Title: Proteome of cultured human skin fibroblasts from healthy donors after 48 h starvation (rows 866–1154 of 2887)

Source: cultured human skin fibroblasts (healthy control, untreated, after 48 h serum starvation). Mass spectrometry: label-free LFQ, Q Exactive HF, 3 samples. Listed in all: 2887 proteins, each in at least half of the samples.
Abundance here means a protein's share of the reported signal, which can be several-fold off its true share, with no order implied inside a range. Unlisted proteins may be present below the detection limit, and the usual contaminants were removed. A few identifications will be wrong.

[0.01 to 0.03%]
ABCC1 (Multidrug resistance-associated protein 1); AGPS (Alkyldihydroxyacetonephosphate synthase, peroxisomal); AKR1C2 (Aldo-keto reductase family 1 member C2); AKR1D1 (Aldo-keto reductase family 1 member D1); ALDH4A1 (Delta-1-pyrroline-5-carboxylate dehydrogenase, mitochondrial); ANP32B (Acidic leucine-rich nuclear phosphoprotein 32 family member B); APEX1 (DNA repair nuclease/redox regulator APEX1); ASS1 (Argininosuccinate synthase); ATP5ME (ATP synthase F(0) complex subunit e, mitochondrial); ATP6V0D1 (V-type proton ATPase subunit d 1); BANF1 (Barrier-to-autointegration factor); BAX (Apoptosis regulator BAX); BCL2L13 (Bcl-2-like protein 13); BLVRA (Biliverdin reductase A); BLVRB (Flavin reductase (NADPH)).
BTF3 (Transcription factor BTF3); CACYBP (Calcyclin-binding protein); CAPRIN1 (Caprin-1); CARS1 (Cysteine--tRNA ligase, cytoplasmic); CD99 (CD99 antigen); CDC37 (Hsp90 co-chaperone Cdc37); CFL2 (Cofilin-2); CLTA (Clathrin light chain A); CRABP2 (Cellular retinoic acid-binding protein 2); CRK (Adapter molecule crk); CSRP1 (Cysteine and glycine-rich protein 1); CTHRC1 (Collagen triple helix repeat-containing protein 1); CTNND1 (Catenin delta-1); CUL4B (Cullin-4B); CYB5R1 (NADH-cytochrome b5 reductase 1).
DDT/DDTL (D-dopachrome decarboxylase); DHRS7 (Dehydrogenase/reductase SDR family member 7); DLAT (Dihydrolipoyllysine-residue acetyltransferase component of pyruvate dehydrogenase complex, mitochondrial); DNAJA1 (DnaJ homolog subfamily A member 1); DPM1 (Dolichol-phosphate mannosyltransferase subunit 1); DPP7 (Dipeptidyl peptidase 2); ECE1 (Endothelin-converting enzyme 1); ECPAS (Proteasome adapter and scaffold protein ECM29); EIF1 (Eukaryotic translation initiation factor 1); EIF3E (Eukaryotic translation initiation factor 3 subunit E); EIF3F (Eukaryotic translation initiation factor 3 subunit F); EIF3L (Eukaryotic translation initiation factor 3 subunit L); EIF4B (Eukaryotic translation initiation factor 4B); EIF6 (Eukaryotic translation initiation factor 6); EMC1 (ER membrane protein complex subunit 1).
erh (Enhancer of rudimentary homolog); FAM120A (Constitutive coactivator of PPAR-gamma-like protein 1); FBLN2 (Fibulin-2); Fkbp2 (Peptidyl-prolyl cis-trans isomerase FKBP2); FLOT2 (Flotillin-2); GATD3 (Glutamine amidotransferase-like class 1 domain-containing protein 3, mitochondrial); GET3 (ATPase GET3); GLG1 (Golgi apparatus protein 1); GLOD4 (Glyoxalase domain-containing protein 4); GNAI3 (Guanine nucleotide-binding protein G(i) subunit alpha-3); GNPDA1 (Glucosamine-6-phosphate deaminase 1); GSR (Glutathione reductase, mitochondrial); H6PD (GDH/6PGL endoplasmic bifunctional protein); HARS1 (Histidine--tRNA ligase, cytoplasmic); HINT1 (Adenosine 5'-monophosphoramidase HINT1).
HM13 (Signal peptide peptidase); HMGCL (Hydroxymethylglutaryl-CoA lyase, mitochondrial); HNRNPH1 (Heterogeneous nuclear ribonucleoprotein H); HNRNPUL1 (Heterogeneous nuclear ribonucleoprotein U-like protein 1); HSD17B12 (Very-long-chain 3-oxoacyl-CoA reductase); HSPH1 (Heat shock protein 105 kDa); IFITM3 (Interferon-induced transmembrane protein 3); IGF2BP2 (Insulin-like growth factor 2 mRNA-binding protein 2); ILF2 (Interleukin enhancer-binding factor 2); KARS1 (Lysine--tRNA ligase); LAMB2 (Laminin subunit beta-2); LAMC1 (Laminin subunit gamma-1); LAMTOR3 (Ragulator complex protein LAMTOR3); LMCD1 (LIM and cysteine-rich domains protein 1); LMNB2 (Lamin-B2).
LPP (Lipoma-preferred partner); LUM (Lumican); MAN2B1 (Lysosomal alpha-mannosidase); MARS1 (Methionine--tRNA ligase, cytoplasmic); ME2 (NAD-dependent malic enzyme, mitochondrial); MMP2 (72 kDa type IV collagenase); MPRIP (Myosin phosphatase Rho-interacting protein); MRPL12 (Large ribosomal subunit protein bL12m); MTAP (S-methyl-5'-thioadenosine phosphorylase); MTDH (Protein LYRIC); MTHFD1L (Monofunctional C1-tetrahydrofolate synthase, mitochondrial); NCEH1 (Neutral cholesterol ester hydrolase 1); NDUFA4 (Cytochrome c oxidase subunit NDUFA4); NDUFB10 (NADH dehydrogenase [ubiquinone] 1 beta subcomplex subunit 10); NDUFV1 (NADH dehydrogenase [ubiquinone] flavoprotein 1, mitochondrial).
NIBAN1 (Protein Niban 1); NPC1 (NPC intracellular cholesterol transporter 1); NRP1 (Neuropilin-1); NUDT21 (Cleavage and polyadenylation specificity factor subunit 5); OSBPL8 (Oxysterol-binding protein-related protein 8); PAFAH1B1 (Platelet-activating factor acetylhydrolase IB subunit beta); PAICS (Bifunctional phosphoribosylaminoimidazole carboxylase/phosphoribosylaminoimidazole succinocarboxamide synthetase); PDLIM7 (PDZ and LIM domain protein 7); PGM2 (Phosphopentomutase); PI4K2A (Phosphatidylinositol 4-kinase type 2-alpha); PMPCA (Mitochondrial-processing peptidase subunit alpha); PON2 (Serum paraoxonase/arylesterase 2); PPA2 (Inorganic pyrophosphatase 2, mitochondrial); PSMA3 (Proteasome subunit alpha type-3); PSMA4 (Proteasome subunit alpha type-4).
PSMB3 (Proteasome subunit beta type-3); PSMB7 (Proteasome subunit beta type-7); PSMD4 (26S proteasome non-ATPase regulatory subunit 4); PSMD5 (26S proteasome non-ATPase regulatory subunit 5); PSMD6 (26S proteasome non-ATPase regulatory subunit 6); PTGES2 (Prostaglandin E synthase 2); Pura (Transcriptional activator protein Pur-alpha); QARS1 (Glutamine--tRNA ligase); RAB1A (Ras-related protein Rab-1A); RAI14 (Ankycorbin); RCN2 (Reticulocalbin-2); RECQL (ATP-dependent DNA helicase Q1); REEP5 (Receptor expression-enhancing protein 5); RER1 (Protein RER1); RPL18A (Large ribosomal subunit protein eL20).
RPL24 (Large ribosomal subunit protein eL24); RPL34 (Large ribosomal subunit protein eL34); RPS21 (Small ribosomal subunit protein eS21); RPS27 (Small ribosomal subunit protein eS27); RUVBL2 (RuvB-like 2); SAMHD1 (Deoxynucleoside triphosphate triphosphohydrolase SAMHD1); SDF4 (45 kDa calcium-binding protein); SEC24D (Protein transport protein Sec24D); SH3GL1 (Endophilin-A2); SH3PXD2B (SH3 and PX domain-containing protein 2B); SKP1 (S-phase kinase-associated protein 1); SNRPD1 (Small nuclear ribonucleoprotein Sm D1); SPARC (SPARC); SRI (Sorcin); SRP68 (Signal recognition particle subunit SRP68).
STAT2 (Signal transducer and activator of transcription 2); STRAP (Serine-threonine kinase receptor-associated protein); STX12 (Syntaxin-12); TARDBP (TAR DNA-binding protein 43); TIMM44 (Mitochondrial import inner membrane translocase subunit TIM44); TLN2 (Talin-2); TMEM109 (Voltage-gated monoatomic cation channel TMEM109); TMEM119 (Transmembrane protein 119); TOLLIP (Toll-interacting protein); TPM1 (Tropomyosin alpha-1 chain); TPP2 (Tripeptidyl-peptidase 2); TPR (Nucleoprotein TPR); TWF1 (Twinfilin-1); TXNL1 (Thioredoxin-like protein 1); UBR4 (E3 ubiquitin-protein ligase UBR4).
UFL1 (E3 UFM1-protein ligase 1); UFM1 (Ubiquitin-fold modifier 1); USP9X (Ubiquitin carboxyl-terminal hydrolase 9X); VAPB (Vesicle-associated membrane protein-associated protein B/C); VPS29 (Vacuolar protein sorting-associated protein 29); ZFYVE16 (Zinc finger FYVE domain-containing protein 16); ZMPSTE24 (CAAX prenyl protease 1 homolog).

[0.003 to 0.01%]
ABCD3 (ATP-binding cassette sub-family D member 3); ABCF1 (ATP-binding cassette sub-family F member 1); ABHD14B (Putative protein-lysine deacylase ABHD14B); ACAD9 (Complex I assembly factor ACAD9, mitochondrial); ACADM (Medium-chain specific acyl-CoA dehydrogenase, mitochondrial); ACSL3 (Fatty acid CoA ligase Acsl3); AIMP1 (Aminoacyl tRNA synthase complex-interacting multifunctional protein 1); ALYREF (THO complex subunit 4); ANKFY1 (Rabankyrin-5); ANP32A (Acidic leucine-rich nuclear phosphoprotein 32 family member A); AP3D1 (AP-3 complex subunit delta-1); AP3M1 (AP-3 complex subunit mu-1); API5 (Apoptosis inhibitor 5); ARHGEF2 (Rho guanine nucleotide exchange factor 2); ATP5MK (ATP synthase F(0) complex subunit k, mitochondrial); ATP6V1C1 (V-type proton ATPase subunit C 1); BDH2 (Dehydrogenase/reductase SDR family member 6); BZW1 (eIF5-mimic protein 2); CBR3 (Carbonyl reductase [NADPH] 3); CCAR2 (Cell cycle and apoptosis regulator protein 2); CCDC47 (PAT complex subunit CCDC47); CD276 (CD276 antigen); CDV3 (Protein CDV3 homolog).
CEMIP (Cell migration-inducing and hyaluronan-binding protein); CHCHD3 (MICOS complex subunit MIC19); CIRBP (Cold-inducible RNA-binding protein); CNPY2 (Protein canopy homolog 2); COPS3 (COP9 signalosome complex subunit 3); CRIP2 (Cysteine-rich protein 2); Csnk2a1 (Casein kinase II subunit alpha); DDRGK1 (DDRGK domain-containing protein 1); Ddx39b (Spliceosome RNA helicase Ddx39b); DDX5 (Probable ATP-dependent RNA helicase DDX5); DDX6 (Probable ATP-dependent RNA helicase DDX6); DENR (Density-regulated protein); DHX15 (ATP-dependent RNA helicase DHX15); DIABLO (Diablo IAP-binding mitochondrial protein); DNAJB11 (DnaJ homolog subfamily B member 11); DNPEP (Aspartyl aminopeptidase); DOCK7 (Dedicator of cytokinesis protein 7); ECI2 (Enoyl-CoA delta isomerase 2); EHD4 (EH domain-containing protein 4); EIF3H (Eukaryotic translation initiation factor 3 subunit H); EIF4G2 (Eukaryotic translation initiation factor 4 gamma 2); EIF5B (Eukaryotic translation initiation factor 5B); ELAVL1 (ELAV-like protein 1).
EPB41L3 (Band 4.1-like protein 3); FABP3 (Fatty acid-binding protein, heart); FARSB (Phenylalanine--tRNA ligase beta subunit); FDPS (Farnesyl pyrophosphate synthase); FKBP3 (Peptidyl-prolyl cis-trans isomerase FKBP3); FTH1 (Ferritin heavy chain); GMPS (GMP synthase [glutamine-hydrolyzing]); GNA13 (Guanine nucleotide-binding protein subunit alpha-13); GNAQ (Guanine nucleotide-binding protein G(q) subunit alpha); GSS (Glutathione synthetase); HNRNPA0 (Heterogeneous nuclear ribonucleoprotein A0); HNRNPH3 (Heterogeneous nuclear ribonucleoprotein H3); ICAM1 (Intercellular adhesion molecule 1); IGF2R (Cation-independent mannose-6-phosphate receptor); LAMTOR2 (Ragulator complex protein LAMTOR2); LPXN (Leupaxin); LRRC47 (Leucine-rich repeat-containing protein 47); MAT2A (S-adenosylmethionine synthase isoform type-2); MAVS (Mitochondrial antiviral-signaling protein); MCCC2 (Methylcrotonoyl-CoA carboxylase beta chain, mitochondrial); MGLL (Monoglyceride lipase); MGST1 (Microsomal glutathione S-transferase 1); NAGLU (Alpha-N-acetylglucosaminidase).
NCLN (BOS complex subunit NCLN); NCSTN (Nicastrin); NDUFB9 (NADH dehydrogenase [ubiquinone] 1 beta subcomplex subunit 9); NDUFS2 (NADH dehydrogenase [ubiquinone] iron-sulfur protein 2, mitochondrial); NIPSNAP3A (Protein NipSnap homolog 3A); NSFL1C (NSFL1 cofactor p47); NUP93 (Nuclear pore complex protein Nup93); NUTF2 (Nuclear transport factor 2); PAK2 (Serine/threonine-protein kinase PAK 2); PC (Pyruvate carboxylase, mitochondrial); PDIA5 (Protein disulfide-isomerase A5); PDLIM1 (PDZ and LIM domain protein 1); PDLIM4 (PDZ and LIM domain protein 4); PITPNB (Phosphatidylinositol transfer protein beta isoform); PLIN2 (Perilipin-2); PRAF2 (PRA1 family protein 2); PSMD8 (26S proteasome non-ATPase regulatory subunit 8); PTGR1 (Prostaglandin reductase 1); RAB23 (Ras-related protein Rab-23); RALA (Ras-related protein Ral-A); RANBP1 (Ran-specific GTPase-activating protein); RANGAP1 (Ran GTPase-activating protein 1); RBM14 (RNA-binding protein 14).
REXO2 (Oligoribonuclease, mitochondrial); RFTN1 (Raftlin); RO60 (RNA-binding protein RO60); ROCK2 (Rho-associated protein kinase 2); RPL23 (Large ribosomal subunit protein uL14); RPL30 (Large ribosomal subunit protein eL30); RPL36 (Large ribosomal subunit protein eL36); RpS23 (Small ribosomal subunit protein uS12); RPS26/RPS26P11 (Small ribosomal subunit protein eS26); SACM1L (Phosphatidylinositol-3-phosphatase SAC1); SBDS (Ribosome maturation protein SBDS); SCAMP3 (Secretory carrier-associated membrane protein 3); SEC24C (Protein transport protein Sec24C); SERPINB1 (Leukocyte elastase inhibitor); SGSH (N-sulphoglucosamine sulphohydrolase); SLC1A5 (Neutral amino acid transporter B(0)); SPAG9 (C-Jun-amino-terminal kinase-interacting protein 4); SQSTM1 (Sequestosome-1); SRP14 (Signal recognition particle 14 kDa protein); SRP72 (Signal recognition particle subunit SRP72); SRPRB (Signal recognition particle receptor subunit beta); SRSF1 (Serine/arginine-rich splicing factor 1); SRSF2 (Serine/arginine-rich splicing factor 2).
STXBP1 (Syntaxin-binding protein 1); STXBP3 (Syntaxin-binding protein 3); SUCLG1 (Succinate--CoA ligase [ADP/GDP-forming] subunit alpha, mitochondrial); SUMF2 (Inactive C-alpha-formylglycine-generating enzyme 2); SUMO2 (Small ubiquitin-related modifier 2); THRAP3 (Thyroid hormone receptor-associated protein 3); TNFAIP2 (Tumor necrosis factor alpha-induced protein 2); TOMM22 (Mitochondrial import receptor subunit TOM22 homolog); TSN (Translin); UACA (Uveal autoantigen with coiled-coil domains and ankyrin repeats); UBA2 (SUMO-activating enzyme subunit 2); UBAP2L (Ubiquitin-associated protein 2-like); UBQLN1 (Ubiquilin-1); WASHC2A (WASH complex subunit 2A); WDFY1 (WD repeat and FYVE domain-containing protein 1); XPNPEP1 (Xaa-Pro aminopeptidase 1); YAP1 (Transcriptional coactivator YAP1).